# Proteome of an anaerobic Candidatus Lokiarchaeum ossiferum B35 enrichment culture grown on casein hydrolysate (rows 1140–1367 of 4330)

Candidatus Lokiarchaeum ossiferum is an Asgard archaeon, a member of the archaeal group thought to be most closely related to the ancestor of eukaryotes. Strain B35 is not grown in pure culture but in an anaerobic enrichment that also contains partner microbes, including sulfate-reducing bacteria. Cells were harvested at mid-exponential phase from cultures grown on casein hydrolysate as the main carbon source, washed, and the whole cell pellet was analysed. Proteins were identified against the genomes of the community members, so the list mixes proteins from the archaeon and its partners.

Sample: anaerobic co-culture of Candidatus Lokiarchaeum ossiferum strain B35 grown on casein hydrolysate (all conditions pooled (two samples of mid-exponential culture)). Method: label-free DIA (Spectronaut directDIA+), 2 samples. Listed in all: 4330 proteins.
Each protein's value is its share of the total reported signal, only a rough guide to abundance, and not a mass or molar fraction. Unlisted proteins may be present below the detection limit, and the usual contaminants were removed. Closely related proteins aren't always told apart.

1140. GNAMCCOK00700, hypothetical protein	0.012%
1141. DGCBBPAI01481, Methylenetetrahydrofolate--tRNA-(uracil-5-)-methyltransferase TrmFO	0.012%
1142. DGCBBPAI00303, hypothetical protein	0.012%
1143. DGCBBPAI00454, 2-amino-4-deoxychorismate dehydrogenase	0.012%
1144. GNAMCCOK00860, hypothetical protein	0.012%
1145. GNAMCCOK04254, 2-methylisocitrate lyase	0.012%
1146. DGCBBPAI03084, hypothetical protein	0.012%
1147. DGCBBPAI01395, Thiazole synthase	0.012%
1148. DGCBBPAI02106, Elongation factor 4	0.012%
1149. GNAMCCOK03795, Regulator of RpoS	0.012%
1150. GNAMCCOK04097, hypothetical protein	0.012%
1151. DGCBBPAI00213, hypothetical protein	0.012%
1152. DGCBBPAI00800, hypothetical protein	0.012%
1153. GNAMCCOK01353, hypothetical protein	0.012%
1154. GNAMCCOK02049, H(2):CoB-CoM heterodisulfide,ferredoxin reductase subunit B	0.012%
1155. DGCBBPAI03064, Flagellar motor switch protein FliG	0.012%
1156. GNAMCCOK03730, hypothetical protein	0.012%
1157. DGCBBPAI01528, Single-stranded DNA-binding protein	0.012%
1158. DGCBBPAI00061, hypothetical protein	0.012%
1159. DGCBBPAI03291, N,N'-diacetyllegionaminic acid synthase	0.012%
1160. DGCBBPAI02892, Methyl-accepting chemotaxis protein 4	0.012%
1161. DGCBBPAI00164, hypothetical protein	0.012%
1162. DGCBBPAI01717, hypothetical protein	0.012%
1163. DGCBBPAI02087, hypothetical protein	0.012%
1164. GNAMCCOK04253, hypothetical protein	0.012%
1165. BGHNGLKD00787, hypothetical protein	0.012%
1166. GNAMCCOK04535, hypothetical protein	0.012%
1167. DGCBBPAI00733, hypothetical protein	0.012%
1168. GNAMCCOK03578, 50S ribosomal protein L30	0.012%
1169. DGCBBPAI01820, Na(+)-translocating NADH-quinone reductase subunit F	0.012%
1170. DGCBBPAI02982, Methyl-accepting chemotaxis protein PctC	0.012%
1171. DGCBBPAI00329, Lipopolysaccharide export system ATP-binding protein LptB	0.012%
1172. DGCBBPAI01046, Ribosome-binding ATPase YchF	0.012%
1173. GNAMCCOK02574, Ribosome maturation protein SDO1	0.012%
1174. GNAMCCOK04423, hypothetical protein	0.012%
1175. GNAMCCOK04467, Glutamate dehydrogenase	0.012%
1176. GNAMCCOK03477, hypothetical protein	0.012%
1177. DGCBBPAI01672, Multidrug resistance protein MdtE	0.012%
1178. GNAMCCOK04031, Phosphoribosylformylglycinamidine cyclo-ligase	0.012%
1179. DGCBBPAI00010, Nitrogen fixation protein VnfA	0.012%
1180. GNAMCCOK04117, Aspartate-semialdehyde dehydrogenase	0.012%
1181. DGCBBPAI01881, Valine--tRNA ligase	0.012%
1182. BGHNGLKD00777, hypothetical protein	0.012%
1183. DGCBBPAI01038, Dihydrolipoyl dehydrogenase	0.012%
1184. GNAMCCOK04048, Translation initiation factor 5A	0.012%
1185. GNAMCCOK00101, hypothetical protein	0.012%
1186. DGCBBPAI01310, hypothetical protein	0.012%
1187. DGCBBPAI00759, hypothetical protein	0.012%
1188. GNAMCCOK01471, Potassium-transporting ATPase ATP-binding subunit	0.011%
1189. DGCBBPAI02199, hypothetical protein	0.011%
1190. GNAMCCOK04516, hypothetical protein	0.011%
1191. DGCBBPAI01074, hypothetical protein	0.011%
1192. GNAMCCOK01629, Ubiquinone biosynthesis O-methyltransferase, mitochondrial	0.011%
1193. DGCBBPAI02397, hypothetical protein	0.011%
1194. DGCBBPAI00252, Methionine synthase	0.011%
1195. GNAMCCOK04847, hypothetical protein	0.011%
1196. DGCBBPAI00487, Butyrate kinase 2	0.011%
1197. DGCBBPAI02826, Tryptophan synthase alpha chain	0.011%
1198. GNAMCCOK04154, hypothetical protein	0.011%
1199. GNAMCCOK01828, hypothetical protein	0.011%
1200. GNAMCCOK02467, hypothetical protein	0.011%
1201. GNAMCCOK05092, hypothetical protein	0.011%
1202. GNAMCCOK01138, Urocanate hydratase	0.011%
1203. DGCBBPAI01392, Thiamine-phosphate synthase	0.011%
1204. DGCBBPAI01397, hypothetical protein	0.011%
1205. DGCBBPAI02741, hypothetical protein	0.011%
1206. GNAMCCOK00913, hypothetical protein	0.011%
1207. DGCBBPAI00041, hypothetical protein	0.011%
1208. GNAMCCOK01550, hypothetical protein	0.011%
1209. DGCBBPAI00647, Putative outer membrane protein	0.011%
1210. GNAMCCOK00799, hypothetical protein	0.011%
1211. GNAMCCOK01546, hypothetical protein	0.011%
1212. DGCBBPAI01854, hypothetical protein	0.011%
1213. DGCBBPAI00199, hypothetical protein	0.011%
1214. GNAMCCOK04666, Isoleucine--tRNA ligase	0.011%
1215. GNAMCCOK03869, hypothetical protein	0.011%
1216. GNAMCCOK02443, hypothetical protein	0.011%
1217. GNAMCCOK02003, Glutamate--tRNA ligase	0.011%
1218. GNAMCCOK04718, Vitamin B12 import ATP-binding protein BtuD	0.011%
1219. DGCBBPAI01877, Cysteine synthase	0.011%
1220. GNAMCCOK03982, hypothetical protein	0.011%
1221. GNAMCCOK04959, hypothetical protein	0.011%
1222. DGCBBPAI01073, Methyl-accepting chemotaxis protein McpU	0.011%
1223. DGCBBPAI00834, Nucleoid occlusion protein	0.011%
1224. DGCBBPAI01173, hypothetical protein	0.011%
1225. GNAMCCOK04647, hypothetical protein	0.011%
1226. DGCBBPAI01650, Aspartate/prephenate aminotransferase	0.011%
1227. GNAMCCOK04657, hypothetical protein	0.011%
1228. GNAMCCOK02764, hypothetical protein	0.011%
1229. DGCBBPAI02726, hypothetical protein	0.011%
1230. GNAMCCOK04574, hypothetical protein	0.011%
1231. DGCBBPAI00634, ATP-dependent RNA helicase DeaD	0.011%
1232. GNAMCCOK05159, hypothetical protein	0.011%
1233. GNAMCCOK01907, hypothetical protein	0.011%
1234. GNAMCCOK02229, hypothetical protein	0.011%
1235. GNAMCCOK01452, hypothetical protein	0.011%
1236. DGCBBPAI01878, UDP-3-O-(3-hydroxymyristoyl)glucosamine N-acyltransferase	0.011%
1237. GNAMCCOK04357, UTP--glucose-1-phosphate uridylyltransferase	0.011%
1238. GNAMCCOK01181, Putative arsenical pump-driving ATPase	0.011%
1239. GNAMCCOK02979, Tetrahedral aminopeptidase	0.011%
1240. DGCBBPAI00584, Ferredoxin-1	0.011%
1241. GNAMCCOK01585, 50S ribosomal protein L30e	0.011%
1242. DGCBBPAI00530, Phosphatidylserine decarboxylase proenzyme	0.011%
1243. GNAMCCOK01204, hypothetical protein	0.011%
1244. GNAMCCOK04622, DNA gyrase subunit B	0.011%
1245. GNAMCCOK01860, hypothetical protein	0.011%
1246. GNAMCCOK02392, 3-hydroxypropionyl-coenzyme A dehydratase	0.011%
1247. GNAMCCOK01669, hypothetical protein	0.011%
1248. GNAMCCOK02035, hypothetical protein	0.01%
1249. GNAMCCOK01436, Vitamin B12 import ATP-binding protein BtuD	0.01%
1250. DGCBBPAI01006, putative nicotinate-nucleotide pyrophosphorylase [carboxylating]	0.01%
1251. GNAMCCOK03181, hypothetical protein	0.01%
1252. DGCBBPAI00451, hypothetical protein	0.01%
1253. GNAMCCOK04197, Acetate--CoA ligase	0.01%
1254. GNAMCCOK03041, ATP-dependent Clp protease ATP-binding subunit ClpX	0.01%
1255. DGCBBPAI01435, hypothetical protein	0.01%
1256. GNAMCCOK04701, hypothetical protein	0.01%
1257. GNAMCCOK01372, hypothetical protein	0.01%
1258. DGCBBPAI01470, putative protein YccU	0.01%
1259. GNAMCCOK02942, Beta-galactosidase	0.01%
1260. GNAMCCOK01565, Translation initiation factor 2 subunit alpha	0.01%
1261. GNAMCCOK02268, hypothetical protein	0.01%
1262. GNAMCCOK04364, hypothetical protein	0.01%
1263. GNAMCCOK04346, UDP-N-acetylglucosamine 2-epimerase	0.01%
1264. GNAMCCOK04775, hypothetical protein	0.01%
1265. GNAMCCOK00835, hypothetical protein	0.01%
1266. DGCBBPAI02705, hypothetical protein	0.01%
1267. DGCBBPAI00255, Hypoxanthine phosphoribosyltransferase	0.01%
1268. GNAMCCOK03644, 2,3,4,5-tetrahydropyridine-2,6-dicarboxylate N-acetyltransferase	0.01%
1269. GNAMCCOK05012, Elongation factor 2	0.01%
1270. GNAMCCOK01355, hypothetical protein	0.01%
1271. GNAMCCOK02310, Proteasome-activating nucleotidase	0.01%
1272. DGCBBPAI02242, hypothetical protein	0.01%
1273. DGCBBPAI02197, Oxygen-dependent choline dehydrogenase	0.01%
1274. GNAMCCOK04004, Vitamin B12 import ATP-binding protein BtuD	0.01%
1275. DGCBBPAI00989, 5-methylthioadenosine/S-adenosylhomocysteine deaminase	0.01%
1276. DGCBBPAI01384, Pyrroline-5-carboxylate reductase	0.01%
1277. DGCBBPAI00967, Ribonuclease 3	0.01%
1278. BGHNGLKD01330, hypothetical protein	0.01%
1279. DGCBBPAI00289, Thioredoxin reductase	0.01%
1280. GNAMCCOK02781, Adenine phosphoribosyltransferase	0.01%
1281. DGCBBPAI01844, hypothetical protein	0.01%
1282. DGCBBPAI00708, Polyphenol oxidase	0.01%
1283. DGCBBPAI00818, Methionyl-tRNA formyltransferase	0.01%
1284. DGCBBPAI03048, UDP-N-acetylglucosamine 1-carboxyvinyltransferase	0.01%
1285. DGCBBPAI01788, putative M18 family aminopeptidase 1	0.01%
1286. DGCBBPAI00224, Inositol-1-monophosphatase	0.01%
1287. DGCBBPAI02662, Glutamate-pyruvate aminotransferase AlaC	0.01%
1288. GNAMCCOK04840, hypothetical protein	0.01%
1289. GNAMCCOK01811, Methionine aminopeptidase 1, mitochondrial	0.01%
1290. DGCBBPAI02097, Phosphoheptose isomerase	0.01%
1291. GNAMCCOK04495, hypothetical protein	0.01%
1292. GNAMCCOK03622, hypothetical protein	0.01%
1293. GNAMCCOK04030, Argininosuccinate lyase	0.01%
1294. GNAMCCOK05055, hypothetical protein	0.01%
1295. GNAMCCOK05071, hypothetical protein	0.0099%
1296. GNAMCCOK03809, hypothetical protein	0.0099%
1297. GNAMCCOK04083, hypothetical protein	0.0099%
1298. DGCBBPAI02968, Ribonuclease E	0.0099%
1299. GNAMCCOK04945, hypothetical protein	0.0099%
1300. GNAMCCOK02140, hypothetical protein	0.0099%
1301. GNAMCCOK04864, hypothetical protein	0.0098%
1302. GNAMCCOK00486, hypothetical protein	0.0098%
1303. GNAMCCOK04115, hypothetical protein	0.0098%
1304. GNAMCCOK01834, Coenzyme A biosynthesis bifunctional protein CoaBC	0.0098%
1305. DGCBBPAI02653, hypothetical protein	0.0098%
1306. GNAMCCOK04913, Histidinol-phosphate aminotransferase	0.0098%
1307. GNAMCCOK04220, hypothetical protein	0.0098%
1308. GNAMCCOK01325, hypothetical protein	0.0098%
1309. GNAMCCOK02261, putative metallohydrolase	0.0097%
1310. GNAMCCOK01479, Cell division protein C	0.0097%
1311. GNAMCCOK02015, hypothetical protein	0.0097%
1312. DGCBBPAI02241, 16S/23S rRNA (cytidine-2'-O)-methyltransferase TlyA	0.0097%
1313. DGCBBPAI02617, hypothetical protein	0.0097%
1314. DGCBBPAI00963, hypothetical protein	0.0097%
1315. GNAMCCOK04890, hypothetical protein	0.0096%
1316. GNAMCCOK02624, hypothetical protein	0.0096%
1317. GNAMCCOK01155, Imidazolonepropionase	0.0096%
1318. GNAMCCOK01003, Bifunctional protein FolD protein	0.0096%
1319. GNAMCCOK03490, hypothetical protein	0.0096%
1320. GNAMCCOK02690, hypothetical protein	0.0096%
1321. GNAMCCOK01430, Phosphoglycolate phosphatase	0.0096%
1322. DGCBBPAI01353, hypothetical protein	0.0096%
1323. DGCBBPAI02995, hypothetical protein	0.0096%
1324. GNAMCCOK03233, hypothetical protein	0.0096%
1325. GNAMCCOK02923, hypothetical protein	0.0096%
1326. GNAMCCOK02779, Ribonuclease J	0.0096%
1327. GNAMCCOK01194, UvrABC system protein B	0.0095%
1328. BGHNGLKD01535, Anaerobic sulfite reductase subunit A	0.0095%
1329. DGCBBPAI01312, Lon protease	0.0095%
1330. DGCBBPAI02942, RNA polymerase sigma factor FliA	0.0095%
1331. GNAMCCOK03023, hypothetical protein	0.0095%
1332. DGCBBPAI02648, hypothetical protein	0.0095%
1333. GNAMCCOK04143, Protein GrpE	0.0095%
1334. DGCBBPAI01633, hypothetical protein	0.0095%
1335. GNAMCCOK02287, Xanthine phosphoribosyltransferase	0.0095%
1336. DGCBBPAI00333, 2-dehydro-3-deoxyphosphooctonate aldolase	0.0095%
1337. GNAMCCOK01967, hypothetical protein	0.0095%
1338. GNAMCCOK02162, hypothetical protein	0.0095%
1339. GNAMCCOK03580, 50S ribosomal protein L18	0.0094%
1340. GNAMCCOK03424, hypothetical protein	0.0094%
1341. DGCBBPAI00625, Na(+)-translocating ferredoxin:NAD(+) oxidoreductase complex subunit E	0.0094%
1342. GNAMCCOK00229, hypothetical protein	0.0094%
1343. DGCBBPAI03145, tRNA sulfurtransferase	0.0094%
1344. GNAMCCOK01997, Replication factor C small subunit	0.0094%
1345. DGCBBPAI00953, hypothetical protein	0.0094%
1346. GNAMCCOK00338, hypothetical protein	0.0094%
1347. GNAMCCOK00847, hypothetical protein	0.0093%
1348. BGHNGLKD01234, Translation initiation factor IF-1	0.0093%
1349. GNAMCCOK03687, hypothetical protein	0.0093%
1350. GNAMCCOK01563, putative HTH-type transcriptional regulator	0.0093%
1351. DGCBBPAI00984, Magnesium and cobalt efflux protein CorC	0.0093%
1352. GNAMCCOK04712, Carbamate kinase	0.0093%
1353. DGCBBPAI00674, hypothetical protein	0.0093%
1354. DGCBBPAI01296, hypothetical protein	0.0093%
1355. DGCBBPAI02696, hypothetical protein	0.0093%
1356. GNAMCCOK01443, endonuclease 4	0.0093%
1357. GNAMCCOK01484, 8-amino-7-oxononanoate synthase	0.0092%
1358. DGCBBPAI03073, hypothetical protein	0.0092%
1359. GNAMCCOK01154, Histidine ammonia-lyase	0.0092%
1360. GNAMCCOK04057, Nickel-responsive regulator	0.0092%
1361. DGCBBPAI01564, Transcription elongation factor GreA	0.0092%
1362. GNAMCCOK04278, hypothetical protein	0.0092%
1363. GNAMCCOK03085, hypothetical protein	0.0092%
1364. DGCBBPAI02068, Orotidine 5'-phosphate decarboxylase	0.0092%
1365. GNAMCCOK04420, hypothetical protein	0.0091%
1366. GNAMCCOK02200, hypothetical protein	0.0091%
1367. GNAMCCOK01352, hypothetical protein	0.009%